Title: Mus musculus Dip2b Disco-interacting protein 2 homolog B

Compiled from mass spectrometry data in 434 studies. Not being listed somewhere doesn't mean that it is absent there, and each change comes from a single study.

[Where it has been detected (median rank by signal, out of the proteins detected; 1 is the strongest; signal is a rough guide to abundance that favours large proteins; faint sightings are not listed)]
* B16 cells — #350 of 5600 (1 study)
* thalamus — #570 of 8800 (1 study)
* B16-F10 cells — #670 of 7400 (1 study)
* prefrontal cortex — #880 of 5600 (4 studies, 590 to 1500)
* cortical neurons (Mus musculus with West Nile virus) — #850 of 4800 (1 study)
* embryo head — #1100 of 7400 (1 study)
* activated CD4+ T cells — #860 of 4600 (2 studies, 540 to 1200)
* forebrain — #1200 of 7600 (1 study)
* glomeruli — #1500 of 9700 (1 study)
* mammary tumor cells — #780 of 2700 (1 study)
* cortical astrocytes — #1200 of 6500 (1 study)
* medial prefrontal cortex — #790 of 2400 (1 study)
* cancer-associated fibroblasts — #1200 of 5500 (1 study)
* preosteoclasts — #1200 of 5600 (1 study)
* midbrain — #1200 of 5100 (1 study)
* brain — #1200 of 5100 (41 studies, middle half 810 to 1800)
* alveolar macrophages — #1100 of 4000 (1 study)
* corpus callosum — #1300 of 5100 (2 studies, 1100 to 1500)
* lymph node T cells — #1500 of 7000 (1 study)
* activated B cells — #1600 of 7800 (2 studies, 960 to 2200)
* blood progenitor cells — #1600 of 8300 (1 study)
* spinal cord neural stem cells — #1400 of 5400 (1 study)
* spleen B cells — #1500 of 5900 (2 studies, 1300 to 1600)
* nucleus accumbens — #1400 of 5400 (1 study)
* hippocampal neurons — #1700 of 7300 (2 studies, 900 to 2500)
* MH22a cells — #1600 of 6300 (1 study)
* striatum — #1500 of 5700 (7 studies, 580 to 2100)
* lens fiber cells — #960 of 2300 (1 study)
* cerebellum — #1300 of 3600 (11 studies, middle half 1100 to 1500)
* N9 microglia — #1700 of 6300 (1 study)
* cerebral cortex — #1500 of 4500 (15 studies, middle half 870 to 1800)
* B cells — #1700 of 6000 (3 studies, 640 to 2400)
* neuroblastoma tumor — #2000 of 8200 (2 studies, 1900 to 2200)
* Purkinje cells — #1200 of 2600 (1 study)
* brainstem — #1600 of 5000 (2 studies, 1500 to 1800)
* primary neurons — #2300 of 9200 (1 study)
* ventral tegmental area — #1400 of 3200 (1 study)
* neural retina — #1900 of 6200 (2 studies, 1600 to 2200)
* lens — #1300 of 3100 (2 studies, 1200 to 1500)
* kidney glomerulus — #2300 of 8800 (1 study)
* T-cell blasts — #1600 of 4100 (1 study)
* late 2-cell embryo — #1800 of 5200 (2 studies, 1300 to 2200)
* MIN6 cells — #2200 of 8300 (1 study)
* glomerular endothelial cells — #1600 of 4000 (1 study)
* bone marrow neutrophils — #1600 of 4100 (2 studies, 1500 to 1700)
* lung tumor — #1900 of 5500 (1 study)
* induced regulatory T cells — #1500 of 3800 (1 study)
* inhibitory forebrain neurons — #1600 of 3800 (1 study)
* frontal cortex — #1900 of 5400 (2 studies, 1500 to 2200)
* ML-1 cells — #2100 of 7000 (1 study)
* fetal liver HSPCs — #1600 of 3800 (1 study)
* cortical neurons — #1900 of 5500 (7 studies, 820 to 3400)
* sciatic nerve — #2100 of 6700 (4 studies, 1600 to 2700)
* NSC-34 cells — #2100 of 6300 (1 study)
* dorsal root ganglion — #2300 of 7900 (3 studies, 1500 to 2800)
* late 1-cell embryo — #1900 of 5200 (2 studies, 1400 to 2400)
* paw skin — #2200 of 6900 (2 studies, 1900 to 2500)
* bone marrow pro/pre-B cells — #1700 of 4200 (1 study)
* MII oocytes — #1900 of 5200 (2 studies, 1500 to 2300)
* hypothalamus — #2100 of 6200 (6 studies, 1800 to 3600)
* spinal cord — #1600 of 3400 (4 studies, 1300 to 2000)
* immortalized macrophages — #1600 of 3400 (2 studies, 1300 to 1900)
* astrocytes — #2200 of 6800 (2 studies, 1100 to 3400)
* neocortex — #1900 of 5100 (1 study)
* Hepa 1-6 cells — #2400 of 7800 (1 study)
* bone marrow-derived macrophages — #2100 of 6100 (7 studies, 1400 to 2800)
* head — #2100 of 5800 (1 study)
* microglia — #2100 of 6000 (9 studies, middle half 1600 to 2400)
* stomach — #2400 of 7700 (3 studies, 2100 to 3900)
* nucleus pulposus — #1800 of 4300 (1 study)
* olfactory bulb — #1700 of 3600 (3 studies, 1100 to 1700)
* muscle — #1700 of 3500 (1 study)
* cortico-hippocampal neurons — #1700 of 3800 (1 study)
* IMG microglial cells — #2500 of 7700 (2 studies, 1900 to 3100)
* mixed forebrain culture — #1600 of 3300 (1 study)
* hippocampus — #1900 of 4500 (35 studies, middle half 1300 to 2500)
* spermatocytes — #2400 of 7000 (1 study)
* Th2 cells — #2400 of 7200 (2 studies, 2200 to 2700)
* subcutaneous adipose tissue — #2700 of 8700 (1 study)
* visceral adipose tissue — #2700 of 8700 (1 study)
* cultured hippocampal neurons — #2000 of 4400 (1 study)
* brown adipose tissue — #2200 of 5400 (4 studies, 1700 to 4300)
* liver sinusoidal endothelial cells — #2400 of 6500 (1 study)
* blood myeloid cells — #2300 of 6000 (1 study)
* somites — #2600 of 7500 (1 study)
* cortical GFP-negative cells — #2100 of 4700 (1 study)
* podocytes — #2300 of 5500 (2 studies, 1700 to 2900)
* embryonic fibroblasts — #2500 of 6800 (13 studies, middle half 2200 to 3200)
* retina — #2100 of 4500 (10 studies, middle half 1600 to 2200)
* anterior presomitic mesoderm — #2700 of 7500 (1 study)
* lung — #2500 of 6300 (15 studies, middle half 2000 to 2900)
* forebrain excitatory neurons — #2200 of 4700 (1 study)
* BV-2 cells — #2500 of 6200 (3 studies, 2300 to 3100)
* cortical cultures — #2100 of 4200 (1 study)
* left ventricle — #2200 of 4900 (4 studies, 1200 to 2700)
* heart — #2200 of 4600 (13 studies, middle half 2000 to 3000)
* colon epithelial cells — #2700 of 6800 (3 studies, 1500 to 3200)
* large intestine — #2800 of 7300 (1 study)
* left atrium — #2400 of 5300 (2 studies, 2300 to 2500)
* naive CD4+ T cells — #2200 of 4500 (1 study)
* spinal cord stem cell cultures — #2300 of 4900 (1 study)
* CD4+ T cells — #2800 of 7100 (5 studies, 1100 to 4800)
* mini-oocytes — #2600 of 6000 (1 study)
* cortex — #2500 of 5400 (2 studies, 1300 to 3600)
* cortical cultures (Mus musculus with Human alphaherpesvirus 1) — #2100 of 4100 (1 study)
* embryo — #2500 of 5400 (2 studies, 2400 to 2600)
* peritoneal exudate cells — #2300 of 4700 (1 study)
* full-grown oocytes — #2200 of 4200 (1 study)
* posterior presomitic mesoderm — #2900 of 7400 (1 study)
* right ventricle — #2400 of 4900 (3 studies, 2100 to 2600)
* embryonic cerebral cortex — #2600 of 6200 (2 studies, 2000 to 3300)
* Th17 cells — #2600 of 6000 (1 study)
* pancreatic islets — #3100 of 8400 (3 studies, 2700 to 3500)
* J774A.1 cells — #2600 of 5900 (1 study)
* CD8+ T cells — #2800 of 6800 (8 studies, middle half 2700 to 3600)
* muscle-tendon junction — #2000 of 3400 (1 study)
* cultured microglia — #2900 of 7000 (1 study)
* colon — #3100 of 8200 (4 studies, 1900 to 4000)
* pancreas — #2900 of 7000 (3 studies, 1700 to 4700)
* immortalized bone marrow-derived macrophages — #2600 of 5400 (2 studies, 2500 to 2600)
* blastocyst — #2500 of 5100 (2 studies, 2400 to 2600)
* right atrium — #2600 of 5500 (2 studies, 2500 to 2800)
* heart left ventricle — #2500 of 5000 (3 studies, 1600 to 2900)
* kidney — #2700 of 5800 (5 studies, 1400 to 4700)
* cardiomyocytes — #2700 of 5800 (2 studies, 2700 to 2800)
* fibroblasts — #2900 of 6400 (2 studies, 2700 to 3100)
* tenocytes — #2900 of 6200 (1 study)
* pancreatic cancer cells — #3100 of 7100 (1 study)
* spinal cord macrophages — #3400 of 8400 (1 study)
* brain endothelial cells — #2600 of 4900 (4 studies, 2000 to 3800)
* cytotoxic T cells — #3000 of 6600 (5 studies, 2300 to 3100)
* peritoneal mast cells — #2600 of 4700 (1 study)
* MutuDC cells — #3000 of 6400 (1 study)
* lung neutrophils — #2400 of 4000 (2 studies, 2200 to 2600)
* Pfa1 cells — #2400 of 4100 (1 study)
* BMA3.1A7 cells — #2800 of 5500 (1 study)
* NIH-3T3 cells — #3000 of 6200 (4 studies, 1900 to 3500)
* T cells — #3300 of 7400 (1 study)
* round spermatids — #3000 of 6100 (2 studies)
* testis — #3400 of 7800 (4 studies, 2600 to 4400)
* spleen — #3300 of 7000 (10 studies, middle half 2500 to 4100)
* liver-recruited macrophages — #2700 of 4600 (1 study)
* small intestine — #3100 of 6000 (2 studies, 2300 to 3800)
* adipose tissue — #3200 of 6500 (1 study)
* glomerulus — #3100 of 6100 (3 studies, 2100 to 3100)
* RAW264.7 cells — #3000 of 5500 (2 studies, 2900 to 3100)
* E0771 cells — #3100 of 6000 (1 study)
* subcutaneous white adipose tissue — #3400 of 7100 (2 studies, 3200 to 3700)
* liver — #3300 of 6500 (24 studies, middle half 2500 to 3900)
* Ba/F3 cells — #3000 of 5300 (2 studies, 2500 to 3500)
* thoracic aorta — #3700 of 7900 (1 study)
* embryonic stem cells — #3100 of 5800 (8 studies, middle half 2900 to 3500)
* gonadal adipose tissue — #3300 of 6400 (1 study)
* Hoxb8 progenitor cells — #2900 of 4800 (1 study)
* retinal progenitor cells — #2900 of 4700 (1 study)
* ovary — #3700 of 7900 (1 study)
* dentate gyrus — #2900 of 4700 (1 study)
* marginal zone B cells — #3000 of 4900 (1 study)
* bone marrow — #3700 of 7600 (2 studies, 2300 to 5100)
* splenic marginal zone B cells — #3000 of 4900 (1 study)
* iKras PDAC cells — #3000 of 5100 (1 study)
* bEnd.3 cells — #3100 of 5300 (2 studies, 2800 to 3400)
* lung fibroblasts — #3600 of 7100 (1 study)
* distal colon — #3300 of 6000 (1 study)
* bone marrow monocytes — #2800 of 4200 (1 study)
* Hoxb8-derived macrophages — #3100 of 5100 (2 studies, 2900 to 3300)
* oocytes — #3000 of 4700 (2 studies, 2400 to 3500)
* MEF cells — #3100 of 5100 (1 study)
* mast cells — #3600 of 6600 (1 study)
* activated splenocytes — #3100 of 5000 (1 study)
* liver endothelial cells — #2800 of 4100 (1 study)
* gastric epithelial cells — #2900 of 4400 (1 study)
* lung adenocarcinoma cells — #3300 of 5500 (1 study)
* AML12 cells — #3300 of 5600 (2 studies, 2400 to 4300)
* leukemia stem cells — #3500 of 6100 (2 studies, 2300 to 4700)
* mIMCD-3 cells — #3200 of 5100 (2 studies, 3100 to 3300)
* spermatogonia — #3900 of 7300 (1 study)
* Paneth cells (Mus musculus with Salmonella enterica) — #3100 of 4600 (1 study)
* gastruloids — #3200 of 5000 (1 study)
* gonadal white adipocytes — #4000 of 7600 (1 study)
* Paneth cells — #3100 of 4600 (1 study)
* cardiac outflow tract — #3700 of 6200 (1 study)
* intestine — #4200 of 7800 (2 studies, 4100 to 4300)
* proximal colon — #3700 of 5900 (1 study)
* colon epithelium (Mus musculus with Citrobacter rodentium) — #3800 of 6300 (1 study)
* skeletal muscle — #3900 of 6500 (3 studies, 1700 to 4500)
* ileum — #3800 of 6100 (1 study)
* γδT17 cells — #3800 of 6100 (1 study)
* AML cells — #3700 of 5600 (1 study)
* diaphragm — #3900 of 6100 (1 study)
* small cell lung cancer cells — #3800 of 5700 (1 study)
* C2C12 cells — #3900 of 6100 (2 studies, 3100 to 4800)
* peritoneal macrophages — #4200 of 6800 (1 study)
* hepatoma cells — #4900 of 8600 (1 study)
* CGR8 cells — #4100 of 6000 (1 study)
* thymus — #4800 of 7900 (2 studies, 4500 to 5000)
* hematopoietic progenitor cells — #4400 of 6600 (1 study)
* bone marrow inflammatory monocytes — #4400 of 6700 (1 study)

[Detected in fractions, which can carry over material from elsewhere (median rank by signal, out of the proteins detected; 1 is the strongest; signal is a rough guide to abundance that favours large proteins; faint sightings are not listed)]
* B16-F1R2 cells, extracellular vesicles — #40 of 1500 (1 study)
* dermal microvascular endothelial cells, extracellular vesicles — #78 of 3300 (1 study)
* TKE2 cells, extracellular vesicles — #62 of 1200 (1 study)
* T-cell blasts, exosomes — #130 of 3100 (1 study)
* B16-F1 cells, extracellular vesicles — #100 of 1500 (1 study)
* cytotoxic T cells, extracellular vesicles — #89 of 1100 (2 studies, 80 to 98)
* T-cell blasts, T-cell immunological synaptosomes — #190 of 3300 (1 study)
* SCLC cells, extracellular vesicles — #200 of 2300 (1 study)
* B16-F10 cells, extracellular vesicles — #180 of 1400 (2 studies, 54 to 300)
* brain, membranes — #350 of 4300 (2 studies, 330 to 360)
* brain, myelin — #280 of 1300 (2 studies, 270 to 290)
* lung, extracellular vesicles — #410 of 2600 (1 study)
* cerebral cortex, synaptoneurosomes — #740 of 8600 (1 study)
* B16-F10 cells, protein aggregates — #300 of 1400 (1 study)
* MC3T3-E1 cells, matrix vesicles — #370 of 1600 (1 study)
* brain endothelial cells, extracellular vesicles — #710 of 4900 (1 study)
* MH-S cells, extracellular vesicles — #830 of 4300 (1 study)
* brain and spinal cord, myelin — #910 of 4400 (1 study)
* brain, synaptoneurosomes — #1000 of 4300 (1 study)
* cerebral cortex, synaptosomes — #1400 of 6400 (2 studies, 1100 to 1700)
* striatum, synaptosomes — #1600 of 7800 (1 study)
* cerebral cortex, cytosol — #1800 of 8200 (1 study)
* hippocampus, synaptosomes — #1800 of 6400 (2 studies, 1200 to 2300)

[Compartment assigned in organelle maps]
* plasma membrane (UniProt gives cell projection and dendrite) — E14TG2a cells

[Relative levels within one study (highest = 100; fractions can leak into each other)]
* glomerular endothelial cells 100, podocytes 93, mesangial cells 30
* brain 100, kidney 26, liver 21
* cerebellum 100, cerebral cortex 53, hippocampus 42
* brain 100, liver 30, kidney 29
* brain 100, heart 52, stomach 41, small intestine 40, down to kidney 18
* fractions of neural stem cells: cytosol 100, whole 72, nucleus 34
* cerebellum 100, tectum 81, frontal cortex 69, striatum 69, down to septum 48
* fractions of 4T1 cells: small extracellular vesicles 100, motile vesicles 12, large extracellular vesicles 6, blebbisomes 4, down to 2800 g pellet 3

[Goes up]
* primary B cells from mouse lymph nodes, activated in culture; rapamycin vs no rapamycin, both with anti-IgM + anti-CD40 + IL-4: 2× (n=3)
* primary B cells from mouse lymph nodes; activated vs naive: 1.5× (n=3)
* B cells purified from lymph nodes of adult C57BL/6 mice; anti-CD40 (40 h) vs naive: 1.9× (n=3)
* B cells purified from lymph nodes of adult C57BL/6 mice; anti-CD40 + IL-4 (40 h) vs naive: 2× (n=3)
* B cells purified from lymph nodes of adult C57BL/6 mice; anti-IgM (40 h) vs naive: 1.5× (n=3)
* B cells purified from lymph nodes of adult C57BL/6 mice; anti-IgM + anti-CD40 + IL-4 (40 h) vs naive: 2.3× (n=3)
* B cells purified from lymph nodes of adult C57BL/6 mice; anti-IgM + IL-4 (40 h) vs naive: 2.3× (n=3)
* brain of C57BL/6J mice; 4 weeks vs 1 week of age: 1.5× (n=9)
* CD8+ T cells from wild-type mice; CD3/CD28 stimulation for 48 h vs not stimulated, Foxk1 knockout: 2.2× (n=4)
* decellularized extracellular matrix of colon from mice; DSS colitis day 10 vs healthy: 2.6× (n=5)
* decellularized extracellular matrix of colon from mice; DSS colitis day 38 vs healthy: 2.4× (n=5)
* decellularized extracellular matrix of colon from mice; DSS colitis day 80 vs healthy: 2.4× (n=5)
* mouse embryonic stem cells (E14TG2a) differentiated towards epiblast-like cells; 48 h of epiblast-like cell induction vs untreated: 4× (n=4)
* mouse embryonic stem cells (E14TG2a) differentiated towards epiblast-like cells; 72 h of epiblast-like cell induction vs untreated: 9.8× (n=4)
* mouse E14Tg2a embryonic stem cells; serum/LIF steady state vs 2iL ground state: quantified only in SL steady state (n=3)
* mouse E14Tg2a embryonic stem cells; epiblast-like stem cells (72 h) vs 2iL ground state: quantified only in EpiLSC (n=3)
* mouse E14Tg2a embryonic stem cells; 2iL to serum/LIF for 3 days vs 2iL: quantified only in SL day 3 (n=3)
* mouse E14Tg2a embryonic stem cells; 2iL to serum/LIF for 7 days vs 2iL: quantified only in SL day 7 (n=3)
* Lin-negative leukemia stem cells sorted from spleens of leukemic mice; Slc6a6 (TauT) knockout vs wild type: 1.9× (n=5)

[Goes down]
* sorted CD45-intermediate B220-intermediate IgM-negative pro- and pre-B cell precursors from bone marrow of mice; leukemia with homozygous mutant IL7R vs control pro/pre-B cells: 2× (n=3)
* cerebellum of adult mice; insulin glargine vs vehicle, in Atm knockout: 1.7× (n=3)
* EpCAM+ colonic epithelial cells sorted from distal colon of C57BL/6 mice; wild-type C. rodentium-attached cells (6 dpi) vs uninfected: 1.4× (n=3)
* EpCAM+ colonic epithelial cells sorted from distal colon of C57BL/6 mice; CRM12 C. rodentium-attached cells (6 dpi) vs uninfected: 1.5× (n=3)
* mouse embryonic fibroblasts and early iPSC colonies during reprogramming with Yamanaka factors; CYLD-deficient vs wild-type, day 3 of reprogramming: 1.8× (n=3)
* mouse embryonic fibroblasts and early iPSC colonies during reprogramming with Yamanaka factors; CYLD-deficient vs wild-type, day 4 of reprogramming: 2.7× (n=3)
* 46C mouse embryonic stem cells; 2i + LIF medium vs serum + LIF medium: 1.8× (n=2)
* hippocampus of adult mice; trichostatin A vs DMSO vehicle, in type 2 diabetic mice: 1.8× (n=5)
* whole lenses of postnatal day 1 C57BL/6J mice; K6W-Ub transgenic vs wild type, at postnatal day 1: 1.4× (n=3)
* liver of C57BL/6J mice; 4 weeks vs 1 week of age: 1.5× (n=10)
* distant normal liver tissue of mice with hepatocellular carcinoma; HCC recurrence vs no recurrence: 1.5× (n=7)
* mouse MH22a hepatoma cells; tirapazamine-resistant subline (kept in 5 µM tirapazamine) vs parental line: 1.3× (n=3)
* CD11b-positive microglia isolated from cerebrum of mice; APP NL-G-F knock-in vs wild type, 6 months old: 1.6× (n=3)
* CD11b-positive microglia isolated from cerebrum of mice; APP NL-G-F knock-in vs wild type, 12 months old: 2.1× (n=3)
* mouse NIH-3T3 fibroblasts; valinomycin vs vehicle: quantified only in DMSO control (n=3)
* mouse RAW264.7 macrophage cell line; IFN-γ and LPS (24 h) vs untreated: 2.2× (n=3, technical repeats)

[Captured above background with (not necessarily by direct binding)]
* streptavidin pull-downs of biotinylated proteins from cultured mouse embryonic cortical neurons; Myc-BirA*-TRIM9 deltaRING pull-down vs Myc-BirA* alone: 3× (n=2)
* streptavidin pull-downs of biotinylated proteins from cultured mouse embryonic cortical neurons; Myc-BirA*-TRIM67 deltaRING pull-down vs Myc-BirA* alone: 3× (n=2)
* phagosome lumen proximity-labeling pull-downs from immortalized mouse bone marrow-derived macrophages; HRP-coated E. coli phagosome labeling vs unlabeled E. coli control: 2.2× (n=3)

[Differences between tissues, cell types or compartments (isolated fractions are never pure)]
* Mus musculus 4T1 cells; big EVs vs small EVs: quantified only in small EVs (n=3)
* extracellular vesicles from mouse 4T1 breast cancer cells; MoVes vs small EVs: 6.9× lower (n=3)
* extracellular vesicles from mouse 4T1 breast cancer cells; MoVes vs large EVs: 1.7× higher (n=3)
* Mus musculus; isolated brain endothelial cells vs full brain tissue: 2.5× lower (n=4)
* Mus musculus synaptic membranes; cerebellum vs hippocampus, males: 1.7× higher (n=4)
* Mus musculus; dorsal spinal cord vs dorsal root ganglia: 1.7× higher (n=6)
* Mus musculus; kidney vs brain: 4× lower (n=2)
* Mus musculus; kidney vs brain: 3.5× lower (n=2)
* Mus musculus; liver vs brain: 4.7× lower (n=2)
* Mus musculus; liver vs brain: 3.4× lower (n=2)
* Mus musculus nuclear extract; lung vs liver, ZT7: 2.7× higher (n=3)
* Mus musculus; mesangial cells vs endothelial cells: 3.3× lower (n=5)
* mouse neural stem cells; nucleus vs whole cell input: 2.1× lower (n=4)
* mouse neural stem cells; nucleus vs cytosol: 3× lower (n=4)
* Mus musculus; outer nuclear layer vs photoreceptor segments, in control mice: 1.8× lower (n=6)
* Mus musculus T-cell blasts; TIS vs parental cell lysate: 35× higher (n=3)
* Mus musculus T-cell blasts; exosomes vs parental cell lysate: 77× higher (n=3)
* Mus musculus T-cell blasts; TIS vs parental cell lysate: 54× higher (n=3)
* Mus musculus T-cell blasts; exosomes vs parental cell lysate: 74× higher (n=3)

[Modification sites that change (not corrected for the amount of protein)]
* S177 phosphorylation (Q3UH60): mouse Ba/F3 pro-B cells expressing JAK2; EPO vs untreated, wild-type JAK2: 2.8× higher (n=4)
* S177 phosphorylation (Q3UH60): cortex of 4-6 week-old mice; TrkC D240A;D242A knock-in vs wild type: 1.6× lower (n=4)
* S256 phosphorylation (Q3UH60): ULK1/ULK2 double knockout mouse embryonic fibroblasts; HBSS starvation (1 h) vs fed DMEM, in ULK1-re-expressing cells: 1.6× lower (n=5)
* S99 phosphorylation (Q3UH60): quiescent primary lung fibroblasts from mice, grown to confluence in culture; 32 °C vs 37 °C, both in 350 mOsm/l medium: 1.6× lower (n=2)
* S99 phosphorylation (Q3UH60): mouse NMuMG mammary epithelial cells stably expressing the indicated construct; Fgfr2 lacking exon 18 overexpression vs GFP: quantified only in Fgfr2-dE18 (n=4)
* T103 phosphorylation (Q3UH60): quiescent primary lung fibroblasts from mice, grown to confluence in culture; 32 °C vs 37 °C, both in 350 mOsm/l medium: 1.6× lower (n=2)
* T70 phosphorylation (Q3UH60): mouse 3T3-L1 adipocytes differentiated in culture; dexamethasone vs untreated, both insulin-stimulated: 2.2× lower (n=4)
* T70 phosphorylation (Q3UH60): mouse 3T3-L1 adipocytes differentiated in culture; TNF vs untreated, both insulin-stimulated: 1.8× lower (n=4)
* T70 phosphorylation (Q3UH60): mouse 3T3-L1 adipocytes differentiated in culture; dexamethasone vs untreated, both unstimulated: 2.2× lower (n=4)
* T78 phosphorylation (Q3UH60): mouse Ba/F3 pro-B cells expressing JAK2; JAK2 V617F vs wild-type JAK2, both untreated: quantified only in WT untreated (n=4)
* Y97 phosphotyrosine (Q3UH60): mouse NMuMG mammary epithelial cells stably expressing the indicated construct; Fgfr2 lacking exon 18 vs full-length Fgfr2: 2.8× higher (n=3)